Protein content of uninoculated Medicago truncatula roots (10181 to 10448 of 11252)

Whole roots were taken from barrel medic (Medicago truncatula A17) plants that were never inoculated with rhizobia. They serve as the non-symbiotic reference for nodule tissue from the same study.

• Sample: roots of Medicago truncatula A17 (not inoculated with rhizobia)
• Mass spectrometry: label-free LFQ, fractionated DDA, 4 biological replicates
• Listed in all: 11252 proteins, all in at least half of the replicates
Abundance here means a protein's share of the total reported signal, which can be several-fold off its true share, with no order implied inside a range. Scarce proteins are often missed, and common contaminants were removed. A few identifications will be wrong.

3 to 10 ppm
• 11405374 – Hippocampus abundant transcript-like protein
• 11407573 – Putative 23S rRNA (Guanosine(2251)-2-O)-methyltransferase
• 11408076 – Putative tRNA-2-methylthio-N(6)-dimethylallyladenosine synthase
• 11411421 – Homeobox leucine zipper ATHB-like protein
• 11411477 – Nodulin-like protein, putative
• 11412437 – CHP03214 allantoin-urate catabolism protein
• 11412624 – HXXXD-type acyl-transferase family protein
• 11416264 – Electron transporter, putative
• 11425070 – Putative EEIG1/EHBP1 domain-containing protein
• 11425754 – Cytochrome P450 family 81 protein
• 11427858 – Peptidoglycan-binding LysM domain protein, putative
• 11428261 – F0F1 ATP synthase subunit gamma
• 11430067 – Uncharacterized protein
• 11431155 – Nitroreductase family protein
• 11432049 – Pentatricopeptide (PPR) repeat protein
• 11433776 – Putative transcription factor WRKY family
• 11434214 – Extra-large G-like protein
• 11434399 – Uncharacterized protein
• 11435633 – Uncharacterized protein
• 11437517 – Class II knotted-like homeobox protein
• 11439569 – Pectate lyase
• 11440652 – Transmembrane protein
• 11442039 – Peptide deformylase
• 11442495 – Neutral amino acid transporter
• 11446068 – LRR receptor-like kinase family protein
• 25482221 – Putative tRNA pseudouridine(55) synthase
• 25485625 – FAD-dependent urate hydroxylase-like protein
• 25487078 – Interactor of constitutive active ROPs protein, putative
• 25494124 – Desiccation PCC13-like protein
• 25500705 – Putative transcription factor C2H2 family
• 25500880 – Gibberellin 2-beta-dioxygenase
• 25502314 – Shaggy-like kinase
• A0A072TPK8 – Coiled-coil vesicle tethering protein, putative
• A0A072TYQ2 – DEAD-box ATP-dependent RNA helicase family protein
• A0A072U3L1 – Transmembrane and coiled-coil protein
• A0A072U5D6 – G protein coupled receptor
• A0A072VGZ7 – RNA recognition motif
• A2Q3Z8 – Pectinesterase
• CYP94A14 – Cytochrome P450 family-dependent fatty acid hydroxylase
• G7I2K5 – PALE CRESS protein (PAC)
• G7IR11 – Plant/T3F20-21 protein, putative
• G7IRM2 – Receptor-like serine/threonine-protein kinase
• G7J2T9 – GDP-mannose transporter GONST3
• G7JMN8 – Zinc finger protein
• G7KTH2 – Putative GTP-binding protein, orthogonal bundle
• MTR_1g069065 – HSP20-like chaperone superfamily protein
• MTR_2g085210 – Ubiquitin ligase cop1, putative
• MTR_3g062950 – Bis(5-adenosyl)-triphosphatase
• MTR_4g055290 – Nucleobase-ascorbate transporter-like protein
• MTR_4g086150 – LAG1 longevity assurance-like protein
• MTR_4g100770 – Transmembrane protein, putative
• MTR_4g124520 – Pectinesterase
• MTR_5g017430 – Arginine/serine-rich splicing factor

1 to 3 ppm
• 11405418 – AP2 domain class transcription factor
• 11405531 – Histone H3
• 11405697 – Putative transcription factor C2H2 family
• 11406724 – COX assembly mitochondrial protein
• 11406904 – Putative transcription factor WRKY family
• 11407359 – Nucleobase-ascorbate transporter-like protein
• 11407412 – Putative transcription factor MYB family
• 11408525 – Putative rmlC-like cupin domain-containing protein
• 11409533 – O-glycosyl hydrolase family 17 protein
• 11410637 – Disease resistance protein RGA4
• 11410710 – Serine/Threonine kinase family protein
• 11411053 – F-box and associated interaction domain protein
• 11411290 – Flavonol synthase/flavanone 3-hydroxylase
• 11411593 – Putative (+)-neomenthol dehydrogenase
• 11411928 – Endoribonuclease E-like protein
• 11412917 – Plant/F14N23-31 protein
• 11413679 – Inositol oxygenase
• 11416140 – Transmembrane protein 50A, putative
• 11416735 – Peroxisomal membrane 22 kDa (Mpv17/PMP22) family protein
• 11417191 – Putative tetratricopeptide-like helical domain-containing protein
• 11418205 – Uncharacterized protein
• 11418493 – Putative aminoacyltransferase, E1 ubiquitin-activating enzyme
• 11419176 – Carbohydrate esterase plant-like protein
• 11419710 – Receptor-like serine/threonine-protein kinase
• 11421073 – DNA (Cytosine-5)-methyltransferase DRM1/2
• 11421649 – Armadillo/beta-catenin-like repeat protein
• 11421922 – PPR containing plant-like protein
• 11422399 – Putative nucleotide-binding alpha-beta plait domain-containing protein
• 11422758 – HVA22-like protein
• 11422874 – Putative transcription factor bHLH family
• 11423735 – Low PSII accumulation protein
• 11424029 – NF-X1-type zinc finger protein NFXL1
• 11424670 – Putative transcription factor WRKY family
• 11425307 – Uncharacterized protein
• 11425782 – BHLH transcription factor-like protein
• 11426389 – Putative ribonuclease III
• 11426579 – Putative ribosomal RNA-processing protein
• 11427200 – Asp/Glu racemase
• 11429503 – Nop53 (60S ribosomal biogenesis) protein
• 11430669 – Pollen Ole e I family allergen
• 11431862 – Nonsense-mediated mRNA decay protein
• 11432052 – Pectin acetylesterase
• 11433024 – Putative molybdate transporter 1/2
• 11433325 – Putative NTF2-like domain-containing protein
• 11434194 – Putative rubredoxin-type
• 11435692 – C2H2 type zf-met: zinc-finger protein
• 11435829 – Putative WEB family protein
• 11436005 – Glutathione S-transferase, amino-terminal domain protein
• 11436491 – FAD/NAD(P)-binding oxidoreductase family protein
• 11437066 – Peroxisomal small heat shock protein
• 11437309 – Pentatricopeptide (PPR) repeat protein
• 11437729 – Nudix family hydrolase
• 11437812 – Putative LSM domain-containing protein
• 11438555 – Albumin I
• 11438735 – BZIP transcription factor
• 11439881 – Receptor-like Serine/Threonine-kinase plant
• 11439901 – Transmembrane amino acid transporter family protein
• 11440807 – 3-N-debenzoyl-2-deoxytaxol benzoyltransferase
• 11441042 – DUF7054 domain-containing protein
• 11441452 – Organelle transcript processing protein, putative
• 11441693 – Glycosyltransferase
• 11441865 – DUF7851 domain-containing protein
• 11442838 – Putative E3 ubiquitin-protein ligase MARCH
• 11443014 – Ataxia telangiectasia mutated protein, putative
• 11443488 – Putative DNA-binding protein BIN4
• 11444870 – LA-related protein 6 LA RNA-binding domain protein
• 11445492 – F-box/LRR-like protein
• 11445670 – DUF1685 family protein
• 11445730 – Nucleic acid-binding protein
• 11446666 – GRAS family transcription factor
• 11446780 – DEAD-box ATP-dependent RNA helicase
• 11446924 – Inositol polyphosphate multikinase
• 25479592 – Pentatricopeptide (PPR) repeat protein
• 25482027 – Transmembrane protein, putative
• 25482070 – Heme oxygenase 1 protein
• 25482113 – Cytochrome P450 family 709 protein
• 25482169 – Dihydroflavanol-4-reductase 1
• 25482755 – Peroxisomal membrane carrier protein
• 25483344 – Inactive purple acid phosphatase
• 25484466 – RING-type E3 ubiquitin transferase
• 25484619 – Plant/MNJ8-150 protein
• 25484953 – PPR containing plant-like protein
• 25485444 – Sec-independent protein translocase TatC
• 25485696 – CASP-like protein
• 25486082 – Putative SNARE associated golgi family protein
• 25486124 – RNA pseudouridine synthase
• 25486172 – Ankyrin repeat 13C-like protein
• 25486268 – Lipid transfer protein
• 25486433 – MAP kinase kinase
• 25487074 – Putative transcription factor C2H2 family
• 25487176 – Carboxyl-terminal peptidase
• 25487361 – Glycoside hydrolase family 1 protein
• 25488107 – Putative transcription regulator mTERF family
• 25489108 – Bromo adjacent-like domain protein
• 25489138 – Disease resistance protein (TIR-NBS-LRR class)
• 25489330 – AT-hook motif nuclear-localized protein
• 25489491 – Plant/F13M23-20 protein
• 25489825 – Leucine-rich receptor-like kinase family protein
• 25490040 – Gibberellin 2-beta-dioxygenase
• 25490101 – Transmembrane protein, putative
• 25490728 – Poly(A)-specific ribonuclease PARN protein
• 25490758 – Putative mitochondrial brown fat uncoupling protein
• 25490863 – MTD2
• 25491211 – TRF2/HOY1 PH-like domain-containing protein
• 25491831 – Low psii accumulation protein, putative
• 25492759 – Protein DETOXIFICATION
• 25492965 – GCK domain protein
• 25494569 – Uncharacterized protein
• 25495838 – HSP20-like chaperone superfamily protein
• 25499111 – Preprotein translocase subunit SecY
• 25499369 – F-box protein PP2-A13
• 25499682 – E3 ubiquitin protein ligase DRIP2, putative
• 25500048 – Serine/Threonine kinase family protein
• 25500330 – Cytochrome P450 family 88 protein
• 25500424 – ABC transporter-like family-protein
• 25500579 – Inactive purple acid phosphatase-like protein
• 25500876 – Pre-mRNA-splicing factor of RES complex protein
• 25501057 – Folate-sensitive fragile site protein FRA10AC1
• 25501919 – Transmembrane protein, putative
• 25502125 – Membrane-associated kinase regulator, putative
• 25502189 – Putative transcription factor C2H2 family
• 25502204 – Putative chromatin regulator PHD family
• 25502208 – Nuclear transport factor 2 (NTF2) family protein
• 25502234 – Fucosyltransferase
• 25502862 – Disease resistance protein (TIR-NBS-LRR class)
• A0A072TSQ5 – Isoprenylcysteine alpha-carbonyl methylesterase ICME protein
• A0A072TT95 – Eukaryotic aspartyl protease family protein
• A0A072TWB9 – Archaeal/vacuolar-type H+-ATPase subunit E
• A0A072U346 – Drug resistance transporter-like ABC domain protein
• A0A072U367 – Auxin efflux carrier component
• A0A072U3J8 – Cell cycle checkpoint protein RAD17, putative
• A0A072UEH9 – MYB transcription factor
• A0A072UG52 – F-box/LRR-like protein
• A0A072UI61 – Putative spindle and kinetochore-associated protein
• A0A072UJS0 – Uncharacterized protein
• A0A072UKW6 – FAR-RED impaired response-like protein
• A0A072UL66 – Senescence/dehydration-associated-like protein
• A0A072ULY3 – Dirigent protein
• A0A072UNM8 – WRKY family transcription factor
• A0A072USU0 – Hydroxyproline-rich glycoprotein family protein
• A0A072UWL9 – PolI-like B DNA polymerase
• A0A072UZR7 – Putative 43kDa postsynaptic protein
• A0A072V0E3 – p-loop nucleoside triphosphate hydrolase superfamily protein
• A0A072V0F5 – PRR response regulator
• A0A072V2S1 – Kinase AFC1
• A0A072V334 – ATP-dependent protease LA (Lon) domain protein
• A0A072V3H7 – Transmembrane and coiled-coil protein
• A0A072V3W3 – DnaJ heat shock amino-terminal domain-like protein
• A0A072V786 – Cytochrome P450 family 71 protein
• A0A072V9I6 – Nuclear fragile X mental retardation-interacting protein
• A0A072VA75 – Mitogen-activated protein kinase
• A0A072VCC8 – Expansin-like protein B1
• A0A072VDI4 – Nodulin MtN21/EamA-like transporter family protein
• A0A072VEK5 – Phosphatidic acid phosphohydrolase
• A0A072VF51 – Putative F-box domain, leucine-rich repeat domain, L domain-containing protein
• A0A072VIP0 – Putative START-like domain-containing protein
• A0A072VJT0 – PPR containing plant-like protein
• A0A072VL16 – Two-component response regulator-like APRR7 protein
• A0A072VYK9 – Haloacid dehalogenase-like hydrolase
• A7UQU0 – Alpha/beta hydrolase family protein
• B5AGY8 – LRR receptor-like kinase
• G7I265 – Transmembrane amino acid transporter family protein
• G7IC19 – Molybdenum cofactor sulfurase
• G7IKL2 – EXS (ERD1/XPR1/SYG1) family protein
• G7ILH1 – Katanin p80 WD40 repeat-containing subunit B1 homolog
• G7IU58 – Lysine ketoglutarate reductase trans-splicing-like protein
• G7J3Z4 – Isoamylase-type starch debranching enzyme
• G7J632 – Lipoxygenase
• G7J7F4 – Ribonuclease P protein subunit P38, related protein, putative
• G7JFJ6 – Cellulose synthase
• G7JPD6 – RING/U-box protein
• G7JQ52 – Germin-like protein
• G7JQP3 – Uncharacterized protein
• G7JU17 – Uncharacterized protein
• G7JXD5 – Phosphatidylserine decarboxylase proenzyme 1, mitochondrial
• G7JYX4 – ABC transporter B family protein
• G7K092 – Polygalacturonase
• G7K3Q2 – Putative dual-specificity kinase TKL-Pl-4 family
• G7KGG1 – MADS-box transcription factor
• G7KJ88 – PPR containing plant-like protein
• G7KUN7 – Charged multivesicular body protein
• G7LCW1 – Putative aminoacyltransferase, E1 ubiquitin-activating enzyme
• G7LFG0 – C-4 methylsterol oxidase
• G7LHV8 – Putative phosphatidylinositol 3-kinase
• G7LIT1 – Auxin response factor
• I3S5G0 – Plastid developmental protein DAG
• MTR_0339s0020 – Methyl-CpG-binding domain protein
• MTR_1g015120 – C2 NT-type domain-containing protein
• MTR_1g044580 – Salt stress response/antifungal domain protein
• MTR_1g048060 – Uncharacterized protein
• MTR_1g098370 – Histone-lysine N-methyltransferase ASHH1-like protein
• MTR_1g116650 – Sugar porter (SP) family MFS transporter
• MTR_2g036890 – U3 small nucleolar RNA-associated-like protein
• MTR_2g040410 – Zinc knuckle (CCHC-type) family protein
• MTR_2g086880 – NAC transcription factor-like protein
• MTR_3g029530 – Pentatricopeptide (PPR) repeat protein
• MTR_3g094170 – Nucleotidyltransferase domain protein
• MTR_3g096020 – O-fucosyltransferase family protein
• MTR_3g110082 – Embryonic flower-like protein, putative
• MTR_4g061800 – DNA-directed RNA polymerase subunit
• MTR_4g126270 – Receptor-like Serine/Threonine-kinase ALE2-like protein, putative
• MTR_5g067170 – Glycosyltransferase
• MTR_5g088510 – PPR containing plant-like protein
• MTR_5g096470 – Vesicle transport protein
• MTR_5g097410 – Cytokinin receptor histidine kinase
• MTR_6g015430 – Disease resistance protein (TIR-NBS-LRR class)
• MTR_7g095680 – Heat shock transcription factor A3
• MTR_8g020640 – Leucine-rich receptor-like kinase family protein
• MTR_8g033360 – CAZy family GT8 glycosyltransferase
• MTR_8g075310 – IAA-amino acid hydrolase ILR1-like protein
• MTR_8g080140 – Polynucleotide 5-hydroxyl-kinase NOL9-like protein
• MTR_8g085480 – S-adenosyl-L-methionine-dependent methyltransferase superfamily protein
• MTR_8g088745 – Serine/Threonine kinase domain protein
• MTR_8g104080 – Cytochrome P450 family 71 protein
• Q2HV40 – E3 ubiquitin-protein ligase, putative